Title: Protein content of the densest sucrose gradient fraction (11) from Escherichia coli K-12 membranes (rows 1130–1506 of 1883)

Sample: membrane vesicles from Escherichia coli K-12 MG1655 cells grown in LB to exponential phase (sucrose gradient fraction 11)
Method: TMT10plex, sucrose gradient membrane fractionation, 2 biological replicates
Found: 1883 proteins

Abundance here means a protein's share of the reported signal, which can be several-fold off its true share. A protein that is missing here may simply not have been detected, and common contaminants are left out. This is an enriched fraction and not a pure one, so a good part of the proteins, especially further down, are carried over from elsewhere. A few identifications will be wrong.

lysO – Lysine exporter LysO [P75826] — 140 ppm
yqjI – Transcriptional regulator YqjI [P64588] — 140 ppm
adk – Adenylate kinase [P69441] — 140 ppm, detected in 1 of 2
narK – Nitrate/nitrite antiporter NarK [P10903] — 140 ppm
ilvB – Acetolactate synthase isozyme 1 large subunit [P08142] — 140 ppm
fbaB – Fructose-bisphosphate aldolase class 1 [P0A991] — 140 ppm
gss – Bifunctional glutathionylspermidine synthetase/amidase [P0AES0] — 140 ppm
nagB – Glucosamine-6-phosphate deaminase [P0A759] — 140 ppm
minC – Septum site-determining protein MinC [P18196] — 140 ppm
rffH – Glucose-1-phosphate thymidylyltransferase 2 [P61887] — 140 ppm
btuD – Vitamin B12 import ATP-binding protein BtuD [P06611] — 140 ppm
efeO – Iron uptake system component EfeO [P0AB24] — 130 ppm
yhaJ – Probable HTH-type transcriptional regulator YhaJ [P67660] — 130 ppm
eutB – Ethanolamine ammonia-lyase large subunit [P0AEJ6] — 130 ppm
xerC – Tyrosine recombinase XerC [P0A8P6] — 130 ppm
recJ – Single-stranded-DNA-specific exonuclease RecJ [P21893] — 130 ppm
raiA – Ribosome-associated inhibitor A [P0AD49] — 130 ppm
tnaB – Low affinity tryptophan permease [P23173] — 130 ppm
ahpF – Alkyl hydroperoxide reductase subunit F [P35340] — 130 ppm
tpiA – Triosephosphate isomerase [P0A858] — 130 ppm
bcp – Peroxiredoxin Bcp [P0AE52] — 130 ppm, detected in 1 of 2
alx – Putative membrane-bound redox modulator Alx [P42601] — 130 ppm
gntP – High-affinity gluconate transporter [P0AC94] — 130 ppm
sbmA – Peptide antibiotic transporter SbmA [P0AFY6] — 130 ppm
ccmF – Cytochrome c-type biogenesis protein CcmF [P33927] — 130 ppm
yqhC – HTH-type transcriptional regulator YqhC [Q46855] — 130 ppm
syd – Protein Syd [P0A8U0] — 130 ppm
cvrA – K(+)/H(+) antiporter NhaP2 [P76007] — 130 ppm
recF – DNA replication and repair protein RecF [P0A7H0] — 130 ppm
ydhK – Uncharacterized transporter YdhK [P76186] — 130 ppm
engB – Probable GTP-binding protein EngB [P0A6P7] — 130 ppm
yjjX – Inosine/xanthosine triphosphatase [P39411] — 130 ppm
prlC – Oligopeptidase A [P27298] — 130 ppm
yciA – Acyl-CoA thioester hydrolase YciA [P0A8Z0] — 130 ppm
ubiI – 2-octaprenylphenol hydroxylase [P25535] — 130 ppm
panB – 3-methyl-2-oxobutanoate hydroxymethyltransferase [P31057] — 130 ppm
ybgC – Acyl-CoA thioester hydrolase YbgC [P0A8Z3] — 130 ppm
miaA – tRNA dimethylallyltransferase [P16384] — 130 ppm
yibL – Uncharacterized protein YibL [P0ADK8] — 130 ppm
topB – DNA topoisomerase 3 [P14294] — 130 ppm
rsmA – Ribosomal RNA small subunit methyltransferase A [P06992] — 130 ppm
ugpQ – Glycerophosphodiester phosphodiesterase, cytoplasmic [P10908] — 130 ppm
ansB – L-asparaginase 2 [P00805] — 130 ppm
fliI – Flagellum-specific ATP synthase [P52612] — 130 ppm
glk – Glucokinase [P0A6V8] — 130 ppm
rsmC – Ribosomal RNA small subunit methyltransferase C [P39406] — 130 ppm
ddlB – D-alanine--D-alanine ligase B [P07862] — 120 ppm
yebE – Inner membrane protein YebE [P33218] — 120 ppm
dmlR – HTH-type transcriptional regulator DmlR [P76250] — 120 ppm
alsA – D-allose import ATP-binding protein AlsA [P32721] — 120 ppm
yjcH – Inner membrane protein YjcH [P0AF54] — 120 ppm
ilvH – Acetolactate synthase isozyme 3 small subunit [P00894] — 120 ppm
cdd – Cytidine deaminase [P0ABF6] — 120 ppm
tyrB – Aromatic-amino-acid aminotransferase [P04693] — 120 ppm
trmD – tRNA (guanine-N(1)-)-methyltransferase [P0A873] — 120 ppm
lrhA – Probable HTH-type transcriptional regulator LrhA [P36771] — 120 ppm
hslO – 33 kDa chaperonin [P0A6Y5] — 120 ppm, detected in 1 of 2
zraS – Sensor histidine kinase ZraS [P14377] — 120 ppm
hprR – Transcriptional regulatory protein HprR [P76340] — 120 ppm
sseA – 3-mercaptopyruvate sulfurtransferase [P31142] — 120 ppm, detected in 1 of 2
nuoN – NADH-quinone oxidoreductase subunit N [P0AFF0] — 120 ppm
rsmI – Ribosomal RNA small subunit methyltransferase I [P67087] — 120 ppm
dppB – Dipeptide transport system permease protein DppB [P0AEF8] — 120 ppm
ypdB – Transcriptional regulatory protein YpdB [P0AE39] — 120 ppm
gltD – Glutamate synthase [NADPH] small chain [P09832] — 120 ppm
fdhE – Protein FdhE [P13024] — 120 ppm
tcyL – L-cystine transport system permease protein TcyL [P0AFT2] — 120 ppm
prfA – Peptide chain release factor RF1 [P0A7I0] — 120 ppm
dusA – tRNA-dihydrouridine(20/20a) synthase [P32695] — 120 ppm
dnaN – Beta sliding clamp [P0A988] — 120 ppm
rpiA – Ribose-5-phosphate isomerase A [P0A7Z0] — 120 ppm, detected in 1 of 2
ruvC – Crossover junction endodeoxyribonuclease RuvC [P0A814] — 120 ppm
tsgA – Protein TsgA [P60778] — 120 ppm
patZ – Peptidyl-lysine N-acetyltransferase PatZ [P76594] — 120 ppm
yedE – Probable transporter YedE [P31064] — 120 ppm
wbbL – Rhamnosyltransferase WbbL [P36667] — 120 ppm
clcA – H(+)/Cl(-) exchange transporter ClcA [P37019] — 120 ppm
ygfX – Inner membrane protein YgfX [Q46824] — 120 ppm
kch – Voltage-gated potassium channel Kch [P31069] — 120 ppm
ldhA – D-lactate dehydrogenase [P52643] — 120 ppm
folE – GTP cyclohydrolase 1 [P0A6T5] — 120 ppm
yciB – Inner membrane-spanning protein YciB [P0A710] — 110 ppm
alaC – Glutamate-pyruvate aminotransferase AlaC [P77434] — 110 ppm
ansP – L-asparagine permease [P77610] — 110 ppm
dinG – ATP-dependent DNA helicase DinG [P27296] — 110 ppm
lplA – Lipoate-protein ligase A [P32099] — 110 ppm
pdeR – Cyclic di-GMP phosphodiesterase PdeR [P77334] — 110 ppm
speB – Agmatinase [P60651] — 110 ppm, detected in 1 of 2
dxr – 1-deoxy-D-xylulose 5-phosphate reductoisomerase [P45568] — 110 ppm
ecnA – Entericidin A [P0ADB4] — 110 ppm
gmhA – Phosphoheptose isomerase [P63224] — 110 ppm
mntP – Probable manganese efflux pump MntP [P76264] — 110 ppm
wecC – UDP-N-acetyl-D-mannosamine dehydrogenase [P27829] — 110 ppm
yeaH – UPF0229 protein YeaH [P76235] — 110 ppm
panZ – PanD regulatory factor [P37613] — 110 ppm
gntU – Low-affinity gluconate transporter [P0AC96] — 110 ppm
yjjI – Uncharacterized protein YjjI [P37342] — 110 ppm
glpR – Glycerol-3-phosphate regulon repressor [P0ACL0] — 110 ppm
yejE – Inner membrane ABC transporter permease protein YejE [P33915] — 110 ppm
basR – Transcriptional regulatory protein BasR [P30843] — 110 ppm
zupT – Zinc transporter ZupT [P0A8H3] — 110 ppm
rimP – Ribosome maturation factor RimP [P0A8A8] — 110 ppm
sodB – Superoxide dismutase [Fe] [P0AGD3] — 110 ppm
fecD – Fe(3+) dicitrate transport system permease protein FecD [P15029] — 110 ppm
mppA – Periplasmic murein peptide-binding protein MppA [P77348] — 110 ppm
ydcI – Uncharacterized HTH-type transcriptional regulator YdcI [P77171] — 110 ppm
yfdC – Inner membrane protein YfdC [P37327] — 110 ppm
yafK – Putative L,D-transpeptidase YafK [P0AA99] — 110 ppm
yoaE – UPF0053 inner membrane protein YoaE [P0AEC0] — 110 ppm
yjaH – Uncharacterized protein YjaH [P32681] — 110 ppm
fis – DNA-binding protein Fis [P0A6R3] — 110 ppm
ybaT – Inner membrane transport protein YbaT [P77400] — 110 ppm
uxuR – Uxu operon transcriptional regulator [P39161] — 110 ppm
narQ – Nitrate/nitrite sensor protein NarQ [P27896] — 110 ppm
msrC – Free methionine-R-sulfoxide reductase [P76270] — 110 ppm
mutM – Formamidopyrimidine-DNA glycosylase [P05523] — 110 ppm
ubiT – Ubiquinone biosynthesis accessory factor UbiT [P64599] — 110 ppm
garD – Galactarate dehydratase (L-threo-forming) [P39829] — 110 ppm
yicN – Uncharacterized protein YicN [P0ADL3] — 110 ppm
fetA – Probable iron export ATP-binding protein FetA [P77279] — 110 ppm
betT – High-affinity choline transport protein [P0ABC9] — 110 ppm
fimB – Type 1 fimbriae regulatory protein FimB [P0ADH5] — 110 ppm
rsd – Regulator of sigma D [P0AFX4] — 110 ppm
yceM – Putative oxidoreductase YceM [P75931] — 110 ppm
sufC – Probable ATP-dependent transporter SufC [P77499] — 110 ppm
cspA – Cold shock protein CspA [P0A9X9] — 110 ppm, detected in 1 of 2
appY – HTH-type transcriptional regulator AppY [P05052] — 110 ppm
gltJ – Glutamate/aspartate import permease protein GltJ [P0AER3] — 110 ppm
queE – 7-carboxy-7-deazaguanine synthase [P64554] — 110 ppm
ubiU – Ubiquinone biosynthesis protein UbiU [P45527] — 110 ppm
metI – D-methionine transport system permease protein MetI [P31547] — 110 ppm
hemC – Porphobilinogen deaminase [P06983] — 110 ppm
luxS – S-ribosylhomocysteine lyase [P45578] — 110 ppm, detected in 1 of 2
clsC – Cardiolipin synthase C [P75919] — 110 ppm
ydhQ – Protein YdhQ [P77552] — 110 ppm
ykgE – Uncharacterized protein YkgE [P77252] — 110 ppm
yfbS – Uncharacterized transporter YfbS [P0AFU2] — 110 ppm
mdoC – Glucans biosynthesis protein C [P75920] — 100 ppm
yrfG – GMP/IMP nucleotidase YrfG [P64636] — 100 ppm
yhjD – Inner membrane protein YhjD [P37642] — 100 ppm
nikC – Nickel transport system permease protein NikC [P0AFA9] — 100 ppm
ccmC – Heme exporter protein C [P0ABM1] — 100 ppm
rna – Ribonuclease I [P21338] — 100 ppm
pbpC – Penicillin-binding protein 1C [P76577] — 100 ppm
hypE – Carbamoyl dehydratase HypE [P24193] — 100 ppm
pyrH – Uridylate kinase [P0A7E9] — 100 ppm
rlmM – Ribosomal RNA large subunit methyltransferase M [P0ADR6] — 100 ppm
elyC – Envelope biogenesis factor ElyC [P0AB01] — 100 ppm
yfbR – 5'-deoxynucleotidase YfbR [P76491] — 100 ppm
trmA – tRNA/tmRNA (uracil-C(5))-methyltransferase [P23003] — 100 ppm
rnhB – Ribonuclease HII [P10442] — 100 ppm
gcvA – Glycine cleavage system transcriptional activator [P0A9F6] — 100 ppm
rlmB – 23S rRNA (guanosine-2'-O-)-methyltransferase RlmB [P63177] — 100 ppm
chaA – Sodium-potassium/proton antiporter ChaA [P31801] — 100 ppm
yffS – Uncharacterized protein YffS [P76550] — 100 ppm
tyrP – Tyrosine-specific transport system [P0AAD4] — 100 ppm
waaB – Lipopolysaccharide 1,6-galactosyltransferase [P27127] — 100 ppm
ptsH – Phosphocarrier protein HPr [P0AA04] — 100 ppm
argP – HTH-type transcriptional regulator ArgP [P0A8S1] — 100 ppm
adeP – Adenine permease AdeP [P31466] — 100 ppm
yibH – Inner membrane protein YibH [P0AFV0] — 99 ppm
ycbB – Probable L,D-transpeptidase YcbB [P22525] — 99 ppm
serS – Serine--tRNA ligase [P0A8L1] — 99 ppm
corC – Magnesium and cobalt efflux protein CorC [P0AE78] — 98 ppm
glcC – Glc operon transcriptional activator [P0ACL5] — 98 ppm, detected in 1 of 2
ybjJ – Inner membrane protein YbjJ [P75810] — 98 ppm
mntH – Divalent metal cation transporter MntH [P0A769] — 98 ppm
hypD – Hydrogenase maturation factor HypD [P24192] — 98 ppm
chbC – PTS system N,N'-diacetylchitobiose-specific EIIC component [P17334] — 98 ppm
araC – Arabinose operon regulatory protein [P0A9E0] — 98 ppm
ptrA – Protease 3 [P05458] — 98 ppm
fliP – Flagellar biosynthetic protein FliP [P0AC05] — 98 ppm
rlmH – Ribosomal RNA large subunit methyltransferase H [P0A8I8] — 98 ppm
radD – Putative DNA repair helicase RadD [P33919] — 98 ppm
yggE – Uncharacterized protein YggE [P0ADS6] — 97 ppm
evgA – DNA-binding transcriptional activator EvgA [P0ACZ4] — 97 ppm
fepC – Ferric enterobactin transport ATP-binding protein FepC [P23878] — 97 ppm
yjjU – Uncharacterized protein YjjU [P39407] — 97 ppm
dnaC – Replicative helicase loader DnaC [P0AEF0] — 96 ppm
garP – Probable galactarate/D-glucarate transporter GarP [P0AA80] — 96 ppm, detected in 1 of 2
gltA – Citrate synthase [P0ABH7] — 96 ppm
ybhA – Pyridoxal phosphate phosphatase YbhA [P21829] — 96 ppm
betA – Oxygen-dependent choline dehydrogenase [P17444] — 95 ppm
dsbA – Thiol:disulfide interchange protein DsbA [P0AEG4] — 95 ppm
ribA – GTP cyclohydrolase-2 [P0A7I7] — 95 ppm
darP – Dual-action ribosomal maturation protein DarP [P0A8X0] — 95 ppm
pheP – Phenylalanine-specific permease [P24207] — 95 ppm
ygdQ – UPF0053 inner membrane protein YgdQ [P67127] — 94 ppm
thiL – Thiamine-monophosphate kinase [P0AGG0] — 94 ppm, detected in 1 of 2
sspA – Stringent starvation protein A [P0ACA3] — 94 ppm
manY – PTS system mannose-specific EIIC component [P69801] — 94 ppm
cysZ – Sulfate transporter CysZ [P0A6J3] — 93 ppm
zapE – Cell division protein ZapE [P64612] — 93 ppm
glnH – Glutamine-binding periplasmic protein [P0AEQ3] — 93 ppm
nanK – N-acetylmannosamine kinase [P45425] — 93 ppm
lldP – L-lactate permease [P33231] — 93 ppm
yegD – Uncharacterized chaperone protein YegD [P36928] — 92 ppm
ymgG – UPF0757 protein YmgG [Q7DFV3] — 92 ppm
sstT – Serine/threonine transporter SstT [P0AGE4] — 91 ppm
rsmD – Ribosomal RNA small subunit methyltransferase D [P0ADX9] — 91 ppm
yjaG – Uncharacterized protein YjaG [P32680] — 91 ppm
ymfE – Uncharacterized protein YmfE [P75968] — 91 ppm
bdcA – Cyclic-di-GMP-binding biofilm dispersal mediator protein [P39333] — 91 ppm
wecE – dTDP-4-amino-4,6-dideoxygalactose transaminase [P27833] — 91 ppm
actP – Cation/acetate symporter ActP [P32705] — 90 ppm
kduD – 2-dehydro-3-deoxy-D-gluconate 5-dehydrogenase [P37769] — 90 ppm
ybbJ – Inner membrane protein YbbJ [P0AAS3] — 90 ppm
ynaE – Uncharacterized protein YnaE [P76073] — 89 ppm
yheT – Putative esterase YheT [P45524] — 89 ppm
zraR – Transcriptional regulatory protein ZraR [P14375] — 89 ppm
nfrB – Bacteriophage adsorption protein B [P0AFA5] — 89 ppm
hisI – Histidine biosynthesis bifunctional protein HisIE [P06989] — 88 ppm
nadE – NH(3)-dependent NAD(+) synthetase [P18843] — 88 ppm
ansA – L-asparaginase 1 [P0A962] — 88 ppm
rssB – Regulator of RpoS [P0AEV1] — 88 ppm
yjhU – Uncharacterized transcriptional regulator YjhU [P39356] — 87 ppm
lpxA – Acyl-[acyl-carrier-protein]--UDP-N-acetylglucosamine O-acyltransferase [P0A722] — 87 ppm
dbpA – ATP-dependent RNA helicase DbpA [P21693] — 87 ppm
yobD – UPF0266 membrane protein YobD [P67601] — 87 ppm
amiC – N-acetylmuramoyl-L-alanine amidase AmiC [P63883] — 87 ppm
bsmA – Lipoprotein BsmA [P39297] — 87 ppm
rsfS – Ribosomal silencing factor RsfS [P0AAT6] — 87 ppm, detected in 1 of 2
can – Carbonic anhydrase 2 [P61517] — 86 ppm
pqiA – Intermembrane transport protein PqiA [P0AFL9] — 86 ppm
livG – High-affinity branched-chain amino acid transport ATP-binding protein LivG [P0A9S7] — 86 ppm
yhhW – Quercetin 2,3-dioxygenase [P46852] — 86 ppm
secB – Protein-export protein SecB [P0AG86] — 86 ppm
glpG – Rhomboid protease GlpG [P09391] — 85 ppm
entB – Enterobactin synthase component B [P0ADI4] — 85 ppm
yqgE – UPF0301 protein YqgE [P0A8W5] — 85 ppm, detected in 1 of 2
emrD – Multidrug resistance protein D [P31442] — 85 ppm
menF – Isochorismate synthase MenF [P38051] — 84 ppm
gabT – 4-aminobutyrate aminotransferase GabT [P22256] — 84 ppm, detected in 1 of 2
ybhS – Probable multidrug ABC transporter permease YbhS [P0AFQ2] — 84 ppm
nikE – Nickel import ATP-binding protein NikE [P33594] — 84 ppm
murQ – N-acetylmuramic acid 6-phosphate etherase [P76535] — 84 ppm
shiA – Shikimate transporter [P76350] — 84 ppm
argB – Acetylglutamate kinase [P0A6C8] — 83 ppm
dgcP – Diguanylate cyclase DgcP [P76245] — 83 ppm
yqeB – Uncharacterized protein YqeB [Q46808] — 83 ppm
nfsB – Oxygen-insensitive NAD(P)H nitroreductase [P38489] — 83 ppm
gshA – Glutamate--cysteine ligase [P0A6W9] — 83 ppm
yihI – Der GTPase-activating protein YihI [P0A8H6] — 82 ppm
yegT – Putative nucleoside transporter YegT [P76417] — 82 ppm
artM – Arginine ABC transporter permease protein ArtM [P0AE30] — 82 ppm
paaX – Transcriptional repressor PaaX [P76086] — 82 ppm
atoC – Regulatory protein AtoC [Q06065] — 82 ppm
dsbG – Thiol:disulfide interchange protein DsbG [P77202] — 82 ppm
uhpA – Transcriptional regulatory protein UhpA [P0AGA6] — 82 ppm
cdaR – Carbohydrate diacid regulator [P37047] — 82 ppm
uxuA – Mannonate dehydratase [P24215] — 81 ppm, detected in 1 of 2
aroF – Phospho-2-dehydro-3-deoxyheptonate aldolase, Tyr-sensitive [P00888] — 81 ppm
dnaQ – DNA polymerase III subunit epsilon [P03007] — 81 ppm
yjjJ – Toxin YjjJ [P39410] — 80 ppm
yciH – Uncharacterized protein YciH [P08245] — 80 ppm
yqjK – Uncharacterized protein YqjK [Q47710] — 80 ppm
rbsB – Ribose import binding protein RbsB [P02925] — 80 ppm
phnO – Aminoalkylphosphonate N-acetyltransferase [P16691] — 80 ppm
aat – Leucyl/phenylalanyl-tRNA--protein transferase [P0A8P1] — 80 ppm
cyoC – Cytochrome bo(3) ubiquinol oxidase subunit 3 [P0ABJ3] — 80 ppm
galE – UDP-glucose 4-epimerase [P09147] — 80 ppm
gpr – L-glyceraldehyde 3-phosphate reductase [Q46851] — 80 ppm
yggT – Uncharacterized protein YggT [P64564] — 80 ppm
hdfR – HTH-type transcriptional regulator HdfR [P0A8R9] — 79 ppm
acpP – Acyl carrier protein [P0A6A8] — 79 ppm
nrdR – Transcriptional repressor NrdR [P0A8D0] — 79 ppm, detected in 1 of 2
ydcT – Uncharacterized ABC transporter ATP-binding protein YdcT [P77795] — 79 ppm
dksA – RNA polymerase-binding transcription factor DksA [P0ABS1] — 79 ppm
folP – Dihydropteroate synthase [P0AC13] — 79 ppm
psuG – Pseudouridine-5'-phosphate glycosidase [P33025] — 78 ppm
yhjV – Inner membrane transport protein YhjV [P37660] — 78 ppm
yjeM – Inner membrane transporter YjeM [P39282] — 77 ppm
slyD – FKBP-type peptidyl-prolyl cis-trans isomerase SlyD [P0A9K9] — 77 ppm
yhiM – Inner membrane protein YhiM [P37630] — 77 ppm
pepQ – Xaa-Pro dipeptidase [P21165] — 77 ppm
moeB – Molybdopterin-synthase adenylyltransferase [P12282] — 77 ppm
ydhF – Oxidoreductase YdhF [P76187] — 76 ppm
yraR – Putative NAD(P)-binding protein YraR [P45469] — 76 ppm
yadE – Uncharacterized protein YadE [P31666] — 76 ppm
proC – Pyrroline-5-carboxylate reductase [P0A9L8] — 76 ppm
abpA – Anti-bacteriophage protein A [P52127] — 76 ppm
yehR – Uncharacterized lipoprotein YehR [P33354] — 76 ppm
lysC – Lysine-sensitive aspartokinase 3 [P08660] — 75 ppm
yaeQ – Uncharacterized protein YaeQ [P0AA97] — 75 ppm
ynfF – Probable dimethyl sulfoxide reductase chain YnfF [P77783] — 75 ppm
glgC – Glucose-1-phosphate adenylyltransferase [P0A6V1] — 75 ppm
agp – Glucose-1-phosphatase [P19926] — 75 ppm
tar – Methyl-accepting chemotaxis protein II [P07017] — 74 ppm
ghrB – Glyoxylate/hydroxypyruvate reductase B [P37666] — 74 ppm, detected in 1 of 2
frmB – S-formylglutathione hydrolase FrmB [P51025] — 74 ppm
proA – Gamma-glutamyl phosphate reductase [P07004] — 74 ppm
rluD – Ribosomal large subunit pseudouridine synthase D [P33643] — 73 ppm
lplT – Lysophospholipid transporter LplT [P39196] — 73 ppm
flgI – Flagellar P-ring protein [P0A6S3] — 73 ppm
aroC – Chorismate synthase [P12008] — 73 ppm
speD – S-adenosylmethionine decarboxylase proenzyme [P0A7F6] — 73 ppm
grxB – Glutaredoxin 2 [P0AC59] — 72 ppm
nupG – Nucleoside permease NupG [P0AFF4] — 72 ppm
ybhP – Uncharacterized protein YbhP [P0AAW1] — 72 ppm
nudC – NAD-capped RNA hydrolase NudC [P32664] — 72 ppm
yeeN – Probable transcriptional regulatory protein YeeN [P0A8A2] — 72 ppm
leuA – 2-isopropylmalate synthase [P09151] — 72 ppm
nudK – GDP-mannose pyrophosphatase [P37128] — 72 ppm, detected in 1 of 2
hmp – Flavohemoprotein [P24232] — 72 ppm, detected in 1 of 2
ybiW – Probable dehydratase YbiW [P75793] — 72 ppm, detected in 1 of 2
ribC – Riboflavin synthase [P0AFU8] — 71 ppm
iscU – Iron-sulfur cluster assembly scaffold protein IscU [P0ACD4] — 71 ppm
ydgK – Inner membrane protein YdgK [P76180] — 71 ppm
fabD – Malonyl CoA-acyl carrier protein transacylase [P0AAI9] — 71 ppm, detected in 1 of 2
tehA – Tellurite resistance protein TehA [P25396] — 71 ppm
lasT – Uncharacterized tRNA/rRNA methyltransferase LasT [P37005] — 70 ppm
uhpB – Signal transduction histidine-protein kinase/phosphatase UhpB [P09835] — 70 ppm
ycdY – Chaperone protein YcdY [P75915] — 70 ppm, detected in 1 of 2
mukE – Chromosome partition protein MukE [P22524] — 70 ppm
lipB – Octanoyltransferase [P60720] — 70 ppm
atoS – Signal transduction histidine-protein kinase AtoS [Q06067] — 70 ppm
queC – 7-cyano-7-deazaguanine synthase [P77756] — 70 ppm
napH – Ferredoxin-type protein NapH [P33934] — 70 ppm
thrB – Homoserine kinase [P00547] — 69 ppm
cvpA – Colicin V production protein [P08550] — 69 ppm
yieE – Uncharacterized protein YieE [P0ADM8] — 69 ppm
yjgM – Uncharacterized N-acetyltransferase YjgM [P39337] — 69 ppm
mglB – D-galactose/methyl-galactoside binding periplasmic protein MglB [P0AEE5] — 69 ppm, detected in 1 of 2
ppiC – Peptidyl-prolyl cis-trans isomerase C [P0A9L5] — 69 ppm
selA – L-seryl-tRNA(Sec) selenium transferase [P0A821] — 69 ppm
dgcE – Probable diguanylate cyclase DgcE [P38097] — 69 ppm
exuT – Hexuronate transporter [P0AA78] — 69 ppm
ybjD – Uncharacterized protein YbjD [P75828] — 69 ppm
rsmB – Ribosomal RNA small subunit methyltransferase B [P36929] — 69 ppm
csgG – Curli production assembly/transport component CsgG [P0AEA2] — 69 ppm
rng – Ribonuclease G [P0A9J0] — 68 ppm
malG – Maltose/maltodextrin transport system permease protein MalG [P68183] — 68 ppm
lacZ – Beta-galactosidase [P00722] — 68 ppm
narY – Respiratory nitrate reductase 2 beta chain [P19318] — 68 ppm
ynjA – Uncharacterized protein YnjA [P76222] — 68 ppm
panE – 2-dehydropantoate 2-reductase [P0A9J4] — 68 ppm
araH – L-arabinose transport system permease protein AraH [P0AE26] — 68 ppm
yggN – Uncharacterized protein YggN [P0ADS9] — 67 ppm
mepK – Peptidoglycan L,D-endopeptidase MepK [P0AB06] — 67 ppm
amiB – N-acetylmuramoyl-L-alanine amidase AmiB [P26365] — 67 ppm
hyaA – Hydrogenase-1 small chain [P69739] — 67 ppm
yfcA – Probable membrane transporter protein YfcA [P0AD30] — 67 ppm
gabD – Succinate-semialdehyde dehydrogenase [NADP(+)] GabD [P25526] — 66 ppm
livF – High-affinity branched-chain amino acid transport ATP-binding protein LivF [P22731] — 65 ppm
clpS – ATP-dependent Clp protease adapter protein ClpS [P0A8Q6] — 65 ppm, detected in 1 of 2
folD – Bifunctional protein FolD [P24186] — 65 ppm
yfcJ – Uncharacterized MFS-type transporter YfcJ [P77549] — 65 ppm
purU – Formyltetrahydrofolate deformylase [P37051] — 65 ppm
rpmI – Large ribosomal subunit protein bL35 [P0A7Q1] — 65 ppm
rsgA – Small ribosomal subunit biogenesis GTPase RsgA [P39286] — 65 ppm
cysA – Sulfate/thiosulfate import ATP-binding protein CysA [P16676] — 64 ppm
yqeF – Probable acetyl-CoA acetyltransferase [Q46939] — 64 ppm
wbbH – Putative O-antigen polymerase [P37748] — 64 ppm
ynfE – Putative dimethyl sulfoxide reductase chain YnfE [P77374] — 64 ppm
nfo – Endonuclease 4 [P0A6C1] — 64 ppm
purH – Bifunctional purine biosynthesis protein PurH [P15639] — 63 ppm
yadS – UPF0126 inner membrane protein YadS [P0AFP0] — 63 ppm
gadA – Glutamate decarboxylase alpha [P69908] — 63 ppm
def – Peptide deformylase [P0A6K3] — 63 ppm
matP – Macrodomain Ter protein [P0A8N0] — 63 ppm
cycA – D-serine/D-alanine/glycine transporter [P0AAE0] — 63 ppm
rhmD – L-rhamnonate dehydratase [P77215] — 63 ppm
cmoM – tRNA 5-carboxymethoxyuridine methyltransferase [P36566] — 62 ppm
modB – Molybdenum transport system permease protein ModB [P0AF01] — 62 ppm
dcd – dCTP deaminase [P28248] — 62 ppm
ynbB – Uncharacterized protein YnbB [P76091] — 62 ppm
talA – Transaldolase A [P0A867] — 62 ppm
ycgL – Protein YcgL [P0AB43] — 62 ppm
cyoE – Protoheme IX farnesyltransferase [P0AEA5] — 62 ppm
murD – UDP-N-acetylmuramoylalanine--D-glutamate ligase [P14900] — 62 ppm
asnC – Regulatory protein AsnC [P0ACI6] — 61 ppm
nrfC – Protein NrfC [P0AAK7] — 61 ppm, detected in 1 of 2
fumD – Fumarase D [P0ACX5] — 61 ppm
ridA – 2-iminobutanoate/2-iminopropanoate deaminase [P0AF93] — 61 ppm, detected in 1 of 2
melA – Alpha-galactosidase [P06720] — 61 ppm
bioD2 – ATP-dependent dethiobiotin synthetase BioD 2 [P0A6E9] — 61 ppm
nanE – Putative N-acetylmannosamine-6-phosphate 2-epimerase [P0A761] — 61 ppm